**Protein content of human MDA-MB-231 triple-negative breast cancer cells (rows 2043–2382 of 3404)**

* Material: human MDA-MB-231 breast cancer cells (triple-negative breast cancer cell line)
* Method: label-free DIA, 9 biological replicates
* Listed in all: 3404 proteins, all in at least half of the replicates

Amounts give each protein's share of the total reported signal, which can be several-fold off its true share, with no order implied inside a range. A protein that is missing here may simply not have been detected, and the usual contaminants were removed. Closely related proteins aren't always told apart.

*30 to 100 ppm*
* AAK1 AP2-associated protein kinase 1
* ABHD11 sn-1-specific diacylglycerol lipase ABHD11
* ABI1 Abl interactor 1
* ACACA Acetyl-CoA carboxylase 1
* ACBD3 Golgi resident protein GCP60
* ACBD5 Acyl-CoA-binding domain-containing protein 5
* ACOT13 Acyl-coenzyme A thioesterase 13
* ADAM9 Disintegrin and metalloproteinase domain-containing protein 9
* ADI1 Acireductone dioxygenase
* ADO 2-aminoethanethiol dioxygenase
* AFG2A ATPase family gene 2 protein homolog A
* AFG3L2 Mitochondrial inner membrane m-AAA protease component AFG3L2
* AK3 GTP:AMP phosphotransferase AK3, mitochondrial
* AK6 Adenylate kinase isoenzyme 6
* AKR1A1 Aldo-keto reductase family 1 member A1
* ALDH6A1 Methylmalonate-semialdehyde/malonate-semialdehyde dehydrogenase [acylating], mitochondrial
* ALG5 Dolichyl-phosphate beta-glucosyltransferase
* ANO10 Anoctamin-10
* ARHGAP29 Rho GTPase-activating protein 29
* ATP5PF ATP synthase peripheral stalk subunit F6, mitochondrial
* ATP6V1E1 V-type proton ATPase subunit E 1
* B4GALT1 Beta-1,4-galactosyltransferase 1
* BABAM1 BRISC and BRCA1-A complex member 1
* BACC1 BPTF-associated chromatin complex component 1
* BRD4 Bromodomain-containing protein 4
* BRIX1 Ribosome biogenesis protein BRX1 homolog
* BTF3L4 Transcription factor BTF3 homolog 4
* BUD31 Protein BUD31 homolog
* BYSL Bystin
* C11orf98 Uncharacterized protein C11orf98
* C19orf53 Leydig cell tumor 10 kDa protein homolog
* CARHSP1 Calcium-regulated heat-stable protein 1
* CCDC47 PAT complex subunit CCDC47
* CCDC50 Coiled-coil domain-containing protein 50
* CD81 CD81 antigen
* CD99 CD99 antigen
* CDA Cytidine deaminase
* CDC27 Cell division cycle protein 27 homolog
* CDC42BPA Serine/threonine-protein kinase MRCK alpha
* CDK2 Cyclin-dependent kinase 2
* CDKN2AIP CDKN2A-interacting protein
* CEP170 Centrosomal protein of 170 kDa
* CEP55 Centrosomal protein of 55 kDa
* CERS2 Ceramide synthase 2
* CHLSN Protein cholesin
* CHP1 Calcineurin B homologous protein 1
* CIP2A Protein CIP2A
* CLIC6 Chloride intracellular channel protein 6
* CMTR1 Cap-specific mRNA (nucleoside-2'-O-)-methyltransferase 1
* CNOT1 CCR4-NOT transcription complex subunit 1
* COPS6 COP9 signalosome complex subunit 6
* CPT1A Carnitine O-palmitoyltransferase 1, liver isoform
* CST3 Cystatin-C
* CTNNB1 Catenin beta-1
* CUL4A Cullin-4A
* DARS2 Aspartate--tRNA ligase, mitochondrial
* DCPS m7GpppX diphosphatase
* DCUN1D1 DCN1-like protein 1
* DDX19A ATP-dependent RNA helicase DDX19A
* DDX24 ATP-dependent RNA helicase DDX24
* DDX27 Probable ATP-dependent RNA helicase DDX27
* DDX54 ATP-dependent RNA helicase DDX54
* DERL1 Derlin-1
* DHCR24 Delta(24)-sterol reductase
* DHRS7 Dehydrogenase/reductase SDR family member 7
* DNAJA3 DnaJ homolog subfamily A member 3, mitochondrial
* DNAJC10 DnaJ homolog subfamily C member 10
* DNAJC11 DnaJ homolog subfamily C member 11
* DNAJC13 DnaJ homolog subfamily C member 13
* DNAJC2 DnaJ homolog subfamily C member 2
* DNMBP Dynamin-binding protein
* DNPEP Aspartyl aminopeptidase
* DRG2 Developmentally-regulated GTP-binding protein 2
* DTD1 D-aminoacyl-tRNA deacylase 1
* DYNC1LI1 Cytoplasmic dynein 1 light intermediate chain 1
* EDC4 Enhancer of mRNA-decapping protein 4
* EIF2B1 Translation initiation factor eIF2B subunit alpha
* ELP3 Elongator complex protein 3
* EMC2 ER membrane protein complex subunit 2
* ENOPH1 Enolase-phosphatase E1
* ENY2 Transcription and mRNA export factor ENY2
* ERI1 3'-5' exoribonuclease 1
* ESAM Endothelial cell-selective adhesion molecule
* ETHE1 Persulfide dioxygenase ETHE1, mitochondrial
* EXOC4 Exocyst complex component 4
* FAM162A Protein FAM162A
* FAM98A Protein FAM98A
* FHL2 Four and a half LIM domains protein 2
* FKBP5 Peptidyl-prolyl cis-trans isomerase FKBP5
* FLYWCH2 FLYWCH family member 2
* FMR1 Fragile X messenger ribonucleoprotein 1
* FNBP1 Formin-binding protein 1
* FOXK1 Forkhead box protein K1
* GADD45GIP1 Large ribosomal subunit protein mL64
* GAR1 H/ACA ribonucleoprotein complex subunit 1
* GATAD2A Transcriptional repressor p66-alpha
* GBF1 Golgi-specific brefeldin A-resistance guanine nucleotide exchange factor 1
* GNL3 Guanine nucleotide-binding protein-like 3
* GOLGA7 Golgin subfamily A member 7
* GOLGB1 Golgin subfamily B member 1
* HAGH Hydroxyacylglutathione hydrolase, mitochondrial
* HCCS Holocytochrome c-type synthase
* HDAC2 Histone deacetylase 2
* HDHD5 Haloacid dehalogenase-like hydrolase domain-containing 5
* HEXB Beta-hexosaminidase subunit beta
* HEXIM1 Protein HEXIM1
* HMGA2 High mobility group protein HMGI-C
* HSPBP1 Hsp70-binding protein 1
* IPO4 Importin-4
* IPO9 Importin-9
* IRF2BP2 Interferon regulatory factor 2-binding protein 2
* IST1 IST1 homolog
* JAK1 Tyrosine-protein kinase JAK1
* JUP Junction plakoglobin
* KIF4A Chromosome-associated kinesin KIF4A
* LACTB Serine beta-lactamase-like protein LACTB, mitochondrial
* LAMTOR1 Ragulator complex protein LAMTOR1
* LARP4 La-related protein 4
* LIG3 DNA ligase 3
* LIMD1 LIM domain-containing protein 1
* LIMS1 LIM and senescent cell antigen-like-containing domain protein 1
* LNPEP Leucyl-cystinyl aminopeptidase
* LRPAP1 Alpha-2-macroglobulin receptor-associated protein
* LSM7 U6 snRNA-associated Sm-like protein LSm7
* LYPLA1 Acyl-protein thioesterase 1
* LZIC Protein LZIC
* MAP2K3 Dual specificity mitogen-activated protein kinase kinase 3
* MAPKAPK2 MAP kinase-activated protein kinase 2
* METTL3 N(6)-adenosine-methyltransferase catalytic subunit METTL3
* MOB1A/MOB1B MOB kinase activator 1A
* MOB4 MOB-like protein phocein
* MORF4L2 Mortality factor 4-like protein 2
* MRPL23 Large ribosomal subunit protein uL23m
* MRPL37 Large ribosomal subunit protein mL37
* MRPL38 Large ribosomal subunit protein mL38
* MRPL43 Large ribosomal subunit protein mL43
* MRPL44 Large ribosomal subunit protein mL44
* MRPL45 Large ribosomal subunit protein mL45
* MRPL48 Large ribosomal subunit protein mL48
* MRPL58 Large ribosomal subunit protein mL62
* MRPS2 Small ribosomal subunit protein uS2m
* MRRF Ribosome-recycling factor, mitochondrial
* MTREX Exosome RNA helicase MTR4
* MXRA7 Matrix-remodeling-associated protein 7
* NCK1 SH2/SH3 adapter protein NCK1
* NDRG3 Protein NDRG3
* NDUFA10 NADH dehydrogenase [ubiquinone] 1 alpha subcomplex subunit 10, mitochondrial
* NDUFA2 NADH dehydrogenase [ubiquinone] 1 alpha subcomplex subunit 2
* NDUFC2 NADH dehydrogenase [ubiquinone] 1 subunit C2
* NDUFS2 NADH dehydrogenase [ubiquinone] iron-sulfur protein 2, mitochondrial
* NDUFS4 NADH dehydrogenase [ubiquinone] iron-sulfur protein 4, mitochondrial
* NDUFS5 NADH dehydrogenase [ubiquinone] iron-sulfur protein 5
* NDUFS8 NADH dehydrogenase [ubiquinone] iron-sulfur protein 8, mitochondrial
* NDUFV1 NADH dehydrogenase [ubiquinone] flavoprotein 1, mitochondrial
* NECTIN2 Nectin-2
* NEK7 Serine/threonine-protein kinase Nek7
* NELFCD Negative elongation factor C/D
* NES Nestin
* NFKB1 Nuclear factor NF-kappa-B p105 subunit
* NHLRC2 NHL repeat-containing protein 2
* NIP7 60S ribosome subunit biogenesis protein NIP7 homolog
* NIT1 Deaminated glutathione amidase
* NOL7 U3 small nucleolar RNA-associated protein NOL7
* NOP16 Nucleolar protein 16
* NPTN Neuroplastin
* NR3C1 Glucocorticoid receptor
* NT5C2 Cytosolic purine 5'-nucleotidase
* NUMB Protein numb homolog
* NUP133 Nuclear pore complex protein Nup133
* NUP50 Nuclear pore complex protein Nup50
* NUP54 Nucleoporin p54
* NUP88 Nuclear pore complex protein Nup88
* OCLN Occludin
* OPA1 Dynamin-like GTPase OPA1, mitochondrial
* OPTN Optineurin
* PAWR PRKC apoptosis WT1 regulator protein
* PDE12 2',5'-phosphodiesterase 12
* PDP1 [Pyruvate dehydrogenase [acetyl-transferring]]-phosphatase 1, mitochondrial
* PDXDC1 Pyridoxal-dependent decarboxylase domain-containing protein 1
* PFN2 Profilin-2
* PHAX Phosphorylated adapter RNA export protein
* PITPNA Phosphatidylinositol transfer protein alpha isoform
* PLCG1 1-phosphatidylinositol 4,5-bisphosphate phosphodiesterase gamma-1
* PLOD2 Procollagen-lysine,2-oxoglutarate 5-dioxygenase 2
* PLPBP Pyridoxal phosphate homeostasis protein
* PLS1 Plastin-1
* PNKP Bifunctional polynucleotide phosphatase/kinase
* PNPO Pyridoxine-5'-phosphate oxidase
* POFUT1 GDP-fucose protein O-fucosyltransferase 1
* POLDIP3 Polymerase delta-interacting protein 3
* POLR2A DNA-directed RNA polymerase II subunit RPB1
* POLR2C DNA-directed RNA polymerase II subunit RPB3
* PPM1A Protein phosphatase 1A
* PPP1CC Serine/threonine-protein phosphatase PP1-gamma catalytic subunit
* PPP2R1B Serine/threonine-protein phosphatase 2A 65 kDa regulatory subunit A beta isoform
* PPP2R5C Serine/threonine-protein phosphatase 2A 56 kDa regulatory subunit gamma isoform
* PPP4R1 Serine/threonine-protein phosphatase 4 regulatory subunit 1
* PRP4K Serine/threonine-protein kinase PRP4 homolog
* PRPF4 U4/U6 small nuclear ribonucleoprotein Prp4
* PRPSAP2 Phosphoribosyl pyrophosphate synthase-associated protein 2
* PSMF1 Proteasome inhibitor PI31 subunit
* PTCD3 Small ribosomal subunit protein mS39
* PTGES2 Prostaglandin E synthase 2
* PTK2 Focal adhesion kinase 1
* PTPN14 Tyrosine-protein phosphatase non-receptor type 14
* PTPN23 Tyrosine-protein phosphatase non-receptor type 23
* PTRH2 Peptidyl-tRNA hydrolase 2, mitochondrial
* PUDP Pseudouridine-5'-phosphatase
* PUM1 Pumilio homolog 1
* PWP1 Periodic tryptophan protein 1 homolog
* QSOX2 Sulfhydryl oxidase 2
* RAB13 Ras-related protein Rab-13
* RAB31 Ras-related protein Rab-31
* RAB32 Ras-related protein Rab-32
* RAB34 Ras-related protein Rab-34
* RANBP6 Ran-binding protein 6
* RB1 Retinoblastoma-associated protein
* RBBP9 Serine hydrolase RBBP9
* RBM15 RNA-binding protein 15
* RBM17 Splicing factor 45
* RBM34 RNA-binding protein 34
* RBMS1 RNA-binding motif, single-stranded-interacting protein 1
* RDH11 Retinol dehydrogenase 11
* RETREG3 Reticulophagy regulator 3
* RFC5 Replication factor C subunit 5
* RNF213 E3 ubiquitin-protein ligase RNF213
* ROCK2 Rho-associated protein kinase 2
* RP2 Protein XRP2
* RPL39/RPL39P5 Large ribosomal subunit protein eL39
* RRP12 RRP12-like protein
* RRP9 U3 small nucleolar RNA-interacting protein 2
* RTF2 Replication termination factor 2
* RTL8C Retrotransposon Gag-like protein 8C
* SACM1L Phosphatidylinositol-3-phosphatase SAC1
* SEC16A Protein transport protein Sec16A
* SEC24A Protein transport protein Sec24A
* SEC63 Translocation protein SEC63 homolog
* SEPHS1 Selenide, water dikinase 1
* SEPTIN8 Septin-8
* SERF2 Small EDRK-rich factor 2
* SERPINE1 Plasminogen activator inhibitor 1
* SMARCA1 SWI/SNF-related matrix-associated actin-dependent regulator of chromatin subfamily A member 1
* SMARCB1 SWI/SNF-related matrix-associated actin-dependent regulator of chromatin subfamily B member 1
* SMARCC2 SWI/SNF complex subunit SMARCC2
* SMARCE1 SWI/SNF-related matrix-associated actin-dependent regulator of chromatin subfamily E member 1
* SMCHD1 Structural maintenance of chromosomes flexible hinge domain-containing protein 1
* SMN1 Survival motor neuron protein
* SNW1 SNW domain-containing protein 1
* SNX9 Sorting nexin-9
* SOAT1 Sterol O-acyltransferase 1
* SPC24 Kinetochore protein Spc24
* SRA1 Steroid receptor RNA activator 1
* SRP19 Signal recognition particle 19 kDa protein
* STAT3 Signal transducer and activator of transcription 3
* STK38 Serine/threonine-protein kinase 38
* STX10 Syntaxin-10
* SUCLA2 Succinate--CoA ligase [ADP-forming] subunit beta, mitochondrial
* SUN1 SUN domain-containing protein 1
* SUPT5H Transcription elongation factor SPT5
* SURF6 Surfeit locus protein 6
* TBL1XR1 F-box-like/WD repeat-containing protein TBL1XR1
* TBRG4 FAST kinase domain-containing protein 4
* THUMPD3 tRNA (guanine(6)-N(2))-methyltransferase THUMP3
* THYN1 Thymocyte nuclear protein 1
* TIMM9 Mitochondrial import inner membrane translocase subunit Tim9
* TMT1A Thiol S-methyltransferase TMT1A
* TMX3 Protein disulfide-isomerase TMX3
* TNPO2 Transportin-2
* TNS3 Tensin-3
* TPM2 Tropomyosin beta chain
* TRIP6 Thyroid receptor-interacting protein 6
* TRMT1 tRNA (guanine(26)-N(2))-dimethyltransferase
* TSC22D2 TSC22 domain family protein 2
* TSFM Elongation factor Ts, mitochondrial
* TSNAX Translin-associated protein X
* TSR1 Pre-rRNA-processing protein TSR1 homolog
* UAP1L1 UDP-N-acetylhexosamine pyrophosphorylase-like protein 1
* UBE2H Ubiquitin-conjugating enzyme E2 H
* UBE2L6 Ubiquitin/ISG15-conjugating enzyme E2 L6
* UBE2O (E3-independent) E2 ubiquitin-conjugating enzyme
* UBTF Nucleolar transcription factor 1
* UBXN4 UBX domain-containing protein 4
* UCHL5 Ubiquitin carboxyl-terminal hydrolase isozyme L5
* UMPS Uridine 5'-monophosphate synthase
* UQCR10 Cytochrome b-c1 complex subunit 9
* UQCRB Cytochrome b-c1 complex subunit 7
* USP7 Ubiquitin carboxyl-terminal hydrolase 7
* VPS26B Vacuolar protein sorting-associated protein 26B
* WASF2 Actin-binding protein WASF2
* WDR12 Ribosome biogenesis protein WDR12
* WFS1 Wolframin
* XIAP E3 ubiquitin-protein ligase XIAP
* YTHDF3 YTH domain-containing family protein 3
* ZC3H11A Zinc finger CCCH domain-containing protein 11A
* ZC3H18 Zinc finger CCCH domain-containing protein 18
* ZDHHC5 Palmitoyltransferase ZDHHC5
* ZFP36L1 mRNA decay activator protein ZFP36L1
* ZNF428 Zinc finger protein 428
* ZNF622 Cytoplasmic 60S subunit biogenesis factor ZNF622
* ZW10 Centromere/kinetochore protein zw10 homolog

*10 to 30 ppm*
* ARFIP1 Arfaptin-1
* ARHGEF10 Rho guanine nucleotide exchange factor 10
* CHERP Calcium homeostasis endoplasmic reticulum protein
* CIAO1 Probable cytosolic iron-sulfur protein assembly protein CIAO1
* CIAO2B Cytosolic iron-sulfur assembly component 2B
* CLASP2 CLIP-associating protein 2
* EIF2B4 Translation initiation factor eIF2B subunit delta
* FOXRED1 FAD-dependent oxidoreductase domain-containing protein 1
* GIT1 ARF GTPase-activating protein GIT1
* GNPNAT1 Glucosamine 6-phosphate N-acetyltransferase
* GSDME Gasdermin-E
* KIAA1217 Sickle tail protein homolog
* LAMB3 Laminin subunit beta-3
* LIMCH1 LIM and calponin homology domains-containing protein 1
* LRP1 Prolow-density lipoprotein receptor-related protein 1
* MORF4L1 Mortality factor 4-like protein 1
* MRPL24 Large ribosomal subunit protein uL24m
* NDUFB1 NADH dehydrogenase [ubiquinone] 1 beta subcomplex subunit 1
* NUP85 Nuclear pore complex protein Nup85
* P4HA2 Prolyl 4-hydroxylase subunit alpha-2
* PCK2 Phosphoenolpyruvate carboxykinase [GTP], mitochondrial
* PHLDB2 Pleckstrin homology-like domain family B member 2
* PLBD2 Putative phospholipase B-like 2
* PLPP2 Phospholipid phosphatase 2
* PLRG1 Pleiotropic regulator 1
* PRPSAP1 Phosphoribosyl pyrophosphate synthase-associated protein 1
* PRRC2A Protein PRRC2A
* QNG1 Queuosine 5'-phosphate N-glycosylase/hydrolase
* RECQL ATP-dependent DNA helicase Q1
* SEC11A Signal peptidase complex catalytic subunit SEC11A
* SEL1L Protein sel-1 homolog 1
* SLAIN2 SLAIN motif-containing protein 2
* SREK1 Splicing regulatory glutamine/lysine-rich protein 1
* TAP1 Antigen peptide transporter 1
* TBC1D9B TBC1 domain family member 9B
* TMED1 Transmembrane emp24 domain-containing protein 1
* TP53RK EKC/KEOPS complex subunit TP53RK
* UBE2T Ubiquitin-conjugating enzyme E2 T
* VPS37B Vacuolar protein sorting-associated protein 37B
* WDR5 WD repeat-containing protein 5